**Protein content of uterine extracellular vesicles from cyclic mares on day 10 after ovulation (1 to 236 of 946)**

Uterine fluid was recovered by lavage from non-pregnant (cyclic) horse mares ten days after ovulation, which had been induced with the GnRH analogue deslorelin. Extracellular vesicles were purified from the fluid by centrifugation, concentration, size-exclusion chromatography and ultracentrifugation. Their proteins were then identified and quantified by label-free mass spectrometry. These samples serve as the non-pregnant reference in a study of how the conceptus signals its presence to the mare's uterus.

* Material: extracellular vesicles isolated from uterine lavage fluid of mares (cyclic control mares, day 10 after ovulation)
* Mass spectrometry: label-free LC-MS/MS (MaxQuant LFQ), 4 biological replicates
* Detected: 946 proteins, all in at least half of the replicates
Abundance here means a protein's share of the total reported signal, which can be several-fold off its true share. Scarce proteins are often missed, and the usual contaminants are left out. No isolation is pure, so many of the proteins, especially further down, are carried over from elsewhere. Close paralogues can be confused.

* XP_023506881.1 – vascular non-inflammatory molecule 2  6.3%
* XP_023510770.1 – actin, cytoplasmic 1 isoform X1  6.1%
* XP_023487776.1 – L-amino-acid oxidase  4.4%
* XP_023479343.1 – mucin-4 isoform X1  3.9%
* XP_023488665.1 – ezrin  3.8%
* Q28388 – Uterocalin  3.1%
* XP_023476917.1 – neprilysin isoform X1  2.6%
* XP_023493734.1 – deleted in malignant brain tumors 1 protein-like  2.1%
* XP_023501276.1 – mucin-16  2%
* CLU – Clusterin  1.7%
* XP_023496285.1 – coagulation factor V isoform X3  1.6%
* UBB – Polyubiquitin-B  1.4%
* XP_014589790.1 – chloride intracellular channel protein 1  1.4%
* XP_023498782.1 – CD9 antigen  1.3%
* XP_023492402.1 – annexin A2 isoform X1  1.1%
* XP_005601601.1 – dipeptidyl peptidase 4 isoform X2  1%
* XP_023504057.1 – syntenin-1 isoform X1  0.92%
* XP_023506210.1 – epidermal growth factor receptor kinase substrate 8-like protein 1 isoform X3  0.84%
* XP_001503575.3 – matrix metalloproteinase-26 isoform X2  0.83%
* NP_001157328.1 – glyceraldehyde-3-phosphate dehydrogenase  0.71%
* XP_023484032.1 – calmodulin-1  0.69%
* ANXA1 – Annexin A1  0.69%
* XP_023478013.1 – unconventional myosin-Ib isoform X2  0.65%
* XP_023481587.1 – brain acid soluble protein 1  0.63%
* XP_023487015.1 – myosin-9  0.62%
* XP_001502254.3 – glucose-6-phosphate exchanger SLC37A2 isoform X1  0.61%
* XP_023506876.1 – pantetheinase isoform X3  0.6%
* XP_023500763.1 – thy-1 membrane glycoprotein  0.59%
* XP_001490025.1 – programmed cell death 6-interacting protein isoform X2  0.58%
* XP_023494086.1 – prominin-1 isoform X1  0.57%
* XP_023499251.1 – tubulin alpha-1B chain  0.56%
* NP_001157294.2 – protein-arginine deiminase type-2  0.56%
* XP_023491740.1 – guanine nucleotide-binding protein G(I)/G(S)/G(T) subunit beta-1  0.52%
* HSPA8 – Heat shock cognate 71 kDa protein  0.5%
* XP_023505306.1 – ras GTPase-activating-like protein IQGAP1 isoform X1  0.5%
* XP_001505112.1 – guanine nucleotide-binding protein G(I)/G(S)/G(T) subunit beta-2  0.48%
* XP_023491823.1 – 45 kDa calcium-binding protein  0.48%
* XP_023485233.1 – tubulin beta-4B chain  0.45%
* XP_014589800.1 – choline transporter-like protein 4 isoform X2  0.44%
* XP_023496818.1 – mucin-1 isoform X2  0.44%
* XP_005608442.1 – IST1 homolog isoform X3  0.42%
* XP_023500531.1 – radixin isoform X1  0.41%
* XP_023511009.1 – ras-related C3 botulinum toxin substrate 1 isoform X3  0.39%
* XP_005611649.1 – apolipoprotein A-I  0.38%
* XP_023507596.1 – brain-specific angiogenesis inhibitor 1-associated protein 2 isoform X4  0.37%
* XP_023506422.1 – CD109 antigen isoform X1  0.37%
* XP_023496032.1 – polymeric immunoglobulin receptor isoform X1  0.37%
* XP_023486588.1 – tetraspanin-1  0.36%
* XP_023482587.1 – guanine nucleotide-binding protein G(s) subunit alpha isoform X2  0.36%
* XP_023488108.1 – rab GDP dissociation inhibitor beta isoform X1  0.36%
* XP_023507843.1 – Na(+)/H(+) exchange regulatory cofactor NHE-RF1 isoform X2  0.35%
* XP_003363627.2 – aminopeptidase N  0.35%
* XP_023499904.1 – tartrate-resistant acid phosphatase type 5 isoform X1  0.35%
* XP_005598914.2 – otoancorin isoform X1  0.34%
* XP_023496417.1 – sulfhydryl oxidase 1  0.34%
* XP_001503789.1 – clathrin heavy chain 1 isoform X2  0.34%
* XP_005605010.1 – retinal dehydrogenase 1  0.33%
* XP_001494584.1 – cofilin-1  0.32%
* XP_001491244.3 – cytoplasmic dynein 1 heavy chain 1  0.32%, seen in 3 of 4
* NP_001093583.1 – phospholipase A2, membrane associated  0.31%
* XP_023482943.1 – guanine nucleotide-binding protein G(q) subunit alpha isoform X1  0.31%
* XP_001504337.1 – 14-3-3 protein epsilon isoform X1  0.31%
* XP_023506868.1 – ectonucleotide pyrophosphatase/phosphodiesterase family member 1 isoform X2  0.3%
* XP_023501673.1 – tripeptidyl-peptidase 1  0.3%
* XP_005607147.1 – peroxiredoxin-1  0.3%
* XP_023505988.1 – myosin-14 isoform X1  0.29%, seen in 3 of 4
* XP_023472131.1 – periplakin  0.28%
* XP_023507865.1 – G-protein coupled receptor family C group 5 member C isoform X3  0.28%
* XP_023480665.1 – UNC5C-like protein isoform X1  0.28%
* XP_023476151.1 – guanine nucleotide-binding protein G(i) subunit alpha-2  0.27%
* XP_001915923.1 – semaphorin-3G isoform X1  0.27%
* XP_023491337.1 – alkaline phosphatase, tissue-nonspecific isozyme isoform X1  0.27%
* XP_023483236.1 – beta-1,4-galactosyltransferase 1  0.27%
* HSP90AA1 – Heat shock protein HSP 90-alpha  0.27%
* XP_005614504.1 – plastin-3  0.27%
* XP_014583708.1 – 14-3-3 protein zeta/delta  0.27%
* XP_023476848.1 – ceruloplasmin isoform X2  0.26%
* XP_023503887.1 – immunoglobulin lambda-1 light chain  0.26%
* ALB – Albumin  0.26%
* XP_014591083.1 – serine peptidase inhibitor clade A (alpha-1 antiproteinase, antitrypsin) member 14 isoform X1  0.25%
* XP_023497175.1 – rho-related GTP-binding protein RhoC  0.25%
* XP_023506526.1 – 5-nucleotidase  0.25%
* NP_001296335.1 – renin receptor precursor  0.25%
* B2M – Beta-2-microglobulin  0.24%
* XP_005597449.1 – 2,3-cyclic-nucleotide 3-phosphodiesterase isoform X2  0.23%
* XP_023507934.1 – guanine nucleotide-binding protein subunit alpha-13  0.23%
* XP_023498946.1 – epidermal growth factor receptor kinase substrate 8 isoform X2  0.23%
* XP_023510736.1 – mucin-5B  0.23%
* NP_001243852.1 – heat shock 70kDa protein 1A  0.22%
* XP_005598407.1 – aldehyde dehydrogenase family 3 member B1 isoform X3  0.21%
* XP_001498156.1 – glutathione S-transferase P  0.21%
* XP_023507756.1 – envoplakin  0.21%
* XP_001494736.2 – calpain-5  0.21%
* XP_001495950.2 – calcyphosin  0.2%
* XP_023482380.1 – cell division control protein 42 homolog isoform X1  0.2%
* XP_023505390.1 – furin  0.2%
* XP_023496036.1 – ras-related protein Rap-1A isoform X1  0.2%
* XP_023494116.1 – WD repeat-containing protein 1  0.2%
* INHBA – Inhibin beta A chain  0.19%
* XP_023507197.1 – carcinoembryonic antigen-related cell adhesion molecule 1 isoform X4  0.19%
* NP_001157490.1 – hemoglobin subunit beta  0.19%
* XP_001493245.1 – stanniocalcin-1  0.19%
* XP_023500405.1 – syntaxin-binding protein 2 isoform X1  0.18%
* XP_023509978.1 – neuroblast differentiation-associated protein AHNAK isoform X3  0.17%
* XP_005600652.1 – protein ABHD14A isoform X2  0.17%
* XP_023502482.1 – glutathione hydrolase 1 proenzyme isoform X1  0.17%
* XP_023505434.1 – alpha-actinin-4 isoform X1  0.17%
* XP_023491248.1 – chloride intracellular channel protein 4  0.17%
* XP_001504073.2 – annexin A11  0.16%
* NP_001271464.1 – immunoglobulin J chain precursor  0.16%
* XP_023510149.1 – EH domain-containing protein 1  0.16%
* XP_001488671.1 – interferon-induced transmembrane protein 3  0.16%
* NP_001254532.1 – alpha-enolase  0.16%
* NP_001138352.1 – L-lactate dehydrogenase A chain  0.16%
* XP_023505698.1 – aminopeptidase N-like  0.15%
* XP_001502746.2 – neutral alpha-glucosidase AB isoform X2  0.15%
* XP_023488478.1 – BRO1 domain-containing protein BROX  0.15%
* XP_023474105.1 – ADP-ribosylation factor 1  0.15%
* XP_005610028.1 – transgelin-2  0.15%
* EEF1A1 – Elongation factor 1-alpha 1  0.15%
* XP_014584203.2 – cysteine-rich protein 1  0.15%
* XP_005598842.1 – major vault protein  0.14%
* XP_023483237.1 – charged multivesicular body protein 5  0.14%
* S100A6 – Protein S100-A6  0.14%
* XP_023490768.1 – solute carrier family 28 member 3-like isoform X2  0.14%
* XP_023478883.1 – cytochrome b reductase 1 isoform X1  0.13%
* XP_001504865.1 – myosin light polypeptide 6 isoform X2  0.13%
* XP_001914833.2 – fibrinogen gamma chain  0.13%
* XP_005608693.1 – ATP-binding cassette sub-family G member 2 isoform X1  0.13%
* XP_023477520.1 – serine/threonine-protein kinase 24 isoform X1  0.13%
* XP_023476673.1 – calpain-7 isoform X1  0.13%
* XP_001490740.1 – vacuolar protein sorting-associated protein 4B  0.12%
* XP_001499209.1 – endothelial lipase isoform X2  0.12%
* XP_001496993.3 – peptidyl-prolyl cis-trans isomerase A  0.12%
* XP_014592176.2 – claudin-23  0.12%
* XP_023510477.1 – CD81 antigen  0.12%
* XP_001491000.1 – galectin-3-binding protein  0.12%
* XP_001505015.1 – tumor susceptibility gene 101 protein  0.12%
* ATP1A1 – Sodium/potassium-transporting ATPase subunit alpha-1  0.12%
* XP_023506000.1 – lactadherin isoform X2  0.12%, seen in 3 of 4
* XP_001493486.1 – protein S100-A11  0.12%
* XP_001504146.1 – tyrosine-protein kinase FRK  0.11%
* FN1 – Fibronectin  0.11%
* XP_001496093.1 – tropomyosin alpha-3 chain isoform X12  0.11%
* XP_023484695.1 – niban-like protein 1 isoform X2  0.11%
* XP_005608387.1 – tubulin polymerization-promoting protein family member 3 isoform X1  0.11%
* XP_023498301.1 – calcium-binding protein 39  0.11%
* XP_023482148.1 – charged multivesicular body protein 4b  0.11%
* XP_001504348.2 – ectonucleotide pyrophosphatase/phosphodiesterase family member 3  0.11%
* XP_023503757.1 – cytosolic non-specific dipeptidase  0.11%
* XP_023507322.1 – charged multivesicular body protein 2a isoform X1  0.11%
* XP_023494751.1 – adipocyte enhancer-binding protein 1 isoform X2  0.11%
* XP_023503599.1 – ras-related protein Rab-27B isoform X2  0.11%
* XP_023474726.1 – annexin A4  0.11%
* XP_001504911.1 – moesin  0.1%
* XP_023483400.1 – extracellular matrix protein 2 isoform X3  0.1%
* XP_023496894.1 – pyruvate kinase PKM isoform X2  0.1%
* XP_023498161.1 – myoferlin isoform X4  0.1%
* XP_001496244.3 – synaptic vesicle membrane protein VAT-1 homolog  0.1%
* XP_001917082.1 – lymphocyte antigen 6H  0.1%
* XP_023480701.1 – uncharacterized protein C6orf132 homolog  0.1%
* XP_023485358.1 – transitional endoplasmic reticulum ATPase  0.099%
* XP_023508969.1 – unconventional myosin-Ic isoform X3  0.098%
* XP_023509792.1 – receptor-type tyrosine-protein phosphatase eta isoform X3  0.097%
* XP_023482390.1 – 14-3-3 protein beta/alpha  0.096%
* XP_014583788.1 – profilin-1  0.092%
* XP_023492389.1 – annexin A5 isoform X2  0.092%
* XP_005597824.3 – myosin-10 isoform X7  0.092%, seen in 3 of 4
* XP_023497649.1 – guanine nucleotide-binding protein G(I)/G(S)/G(O) subunit gamma-12  0.091%
* HBA – Hemoglobin subunit alpha  0.09%
* XP_014594267.2 – sodium-dependent phosphate transport protein 2B isoform X2  0.09%
* XP_003364583.1 – fibrinogen beta chain  0.09%, seen in 3 of 4
* XP_023501531.1 – ras-related protein Rab-6A isoform X2  0.089%
* XP_014595593.1 – phosphoglucomutase-1 isoform X2  0.089%
* XP_023506869.1 – connective tissue growth factor  0.088%
* XP_001489917.1 – ADP-ribosylation factor 4  0.088%
* XP_023501327.1 – ras-related protein Rab-11B  0.088%
* XP_001492387.1 – tetraspanin-6 isoform X1  0.085%
* XP_023499017.1 – GTPase KRas isoform X2  0.084%
* XP_001497522.2 – triosephosphate isomerase  0.083%
* XP_023508121.1 – rho GTPase-activating protein 27 isoform X1  0.083%
* XP_023476509.1 – 1-phosphatidylinositol 4,5-bisphosphate phosphodiesterase delta-1 isoform X3  0.083%
* XP_023475641.1 – ras-related protein Rab-7a  0.083%
* XP_001918096.5 – sphingomyelin phosphodiesterase  0.082%
* XP_001502784.1 – vacuolar protein sorting-associated protein VTA1 homolog  0.082%
* XP_001491217.1 – cystatin-B  0.081%
* XP_023476506.1 – villin-like protein isoform X1  0.08%
* XP_023501611.1 – rho-related GTP-binding protein RhoG  0.079%
* XP_001504528.1 – heat shock protein beta-1  0.078%
* XP_001502863.1 – ras-related protein Rab-10 isoform X1  0.078%
* XP_023507564.1 – actin, cytoplasmic 2  0.077%
* XP_023493924.1 – phospholipid-transporting ATPase IA isoform X1  0.077%
* XP_023472226.1 – beta-1,3-galactosyl-O-glycosyl-glycoprotein beta-1,6-N-acetylglucosaminyltransferase 3  0.076%
* XP_023476340.1 – actin, alpha cardiac muscle 1  0.076%
* XP_023487541.1 – lactosylceramide 4-alpha-galactosyltransferase  0.074%
* XP_023508800.1 – unconventional myosin-Id isoform X1  0.074%
* XP_023481680.1 – programmed cell death protein 6 isoform X1  0.074%
* XP_023475198.1 – EH domain-containing protein 4  0.073%
* XP_023502179.1 – guanine nucleotide-binding protein subunit alpha-11  0.073%
* XP_005605808.1 – erythrocyte band 7 integral membrane protein  0.072%
* XP_023510573.1 – mucin-6  0.071%
* XP_023476121.1 – protein ABHD14B  0.071%
* XP_001496811.2 – 40S ribosomal protein S8  0.07%, seen in 3 of 4
* XP_023493776.1 – serine protease HTRA1  0.07%
* XP_001499181.2 – C-1-tetrahydrofolate synthase, cytoplasmic  0.07%
* XP_023476049.1 – transketolase  0.069%
* XP_023489951.1 – phosphoglycerate kinase 1  0.069%
* XP_001504396.1 – vascular non-inflammatory molecule 3 isoform X1  0.069%
* XP_023478573.1 – actin-related protein 3  0.068%
* XP_023509772.1 – protein kinase C and casein kinase substrate in neurons protein 3  0.067%
* XP_023497233.1 – guanine nucleotide-binding protein G(k) subunit alpha  0.067%
* XP_023495965.1 – monocarboxylate transporter 1 isoform X1  0.067%
* XP_001493499.1 – olfactomedin-4  0.066%
* XP_023481898.1 – 1-phosphatidylinositol 4,5-bisphosphate phosphodiesterase beta-1 isoform X1  0.066%, seen in 3 of 4
* XP_001491381.1 – procollagen-lysine,2-oxoglutarate 5-dioxygenase 1 isoform X2  0.066%
* XP_005613389.1 – lymphocyte antigen 6H  0.065%
* XP_001505066.1 – prostate stem cell antigen  0.065%
* XP_023503117.1 – GTP-binding nuclear protein Ran  0.064%
* XP_005598859.1 – fructose-bisphosphate aldolase A isoform X2  0.064%
* XP_005607860.2 – fibrinogen alpha chain  0.064%, seen in 3 of 4
* XP_023502631.1 – TBC1 domain family member 10A isoform X2  0.064%
* XP_023504126.1 – copine-3  0.063%
* XP_023511181.1 – 14-3-3 protein gamma  0.062%
* XP_001490739.1 – phosphatidylethanolamine-binding protein 1  0.062%
* GSN – Gelsolin  0.061%
* XP_001502921.3 – glutamyl aminopeptidase  0.061%, seen in 3 of 4
* XP_001494315.1 – malate dehydrogenase, cytoplasmic  0.061%
* XP_023475084.1 – serine/threonine-protein phosphatase PP1-beta catalytic subunit  0.06%
* XP_023505914.1 – cytoplasmic FMR1-interacting protein 1  0.06%
* XP_023501931.1 – ubiquitin-conjugating enzyme E2 variant 3 isoform X1  0.06%
* XP_005612112.1 – folate receptor beta  0.059%
* XP_014595948.2 – L-lactate dehydrogenase B chain isoform X1  0.059%
* XP_023510530.1 – epidermal growth factor receptor kinase substrate 8-like protein 2 isoform X2  0.059%
* NP_001296194.1 – 60S ribosomal protein L6  0.058%
* XP_023474940.1 – extracellular tyrosine-protein kinase PKDCC  0.057%
* XP_023501141.1 – ras-related protein Rab-3D  0.057%

Classic small-vesicle markers rank high, including the tetraspanins CD9 and tetraspanin-1, syntenin-1, programmed cell death 6-interacting protein (ALIX) and IST1. Epithelial surface proteins such as mucin-4, mucin-16, mucin-1, ezrin and radixin are also prominent, as is uterocalin, a lipocalin secreted by the equine endometrium. Plasma-type proteins such as coagulation factor V and apolipoprotein A-I may partly come from fluid co-isolated with the vesicles.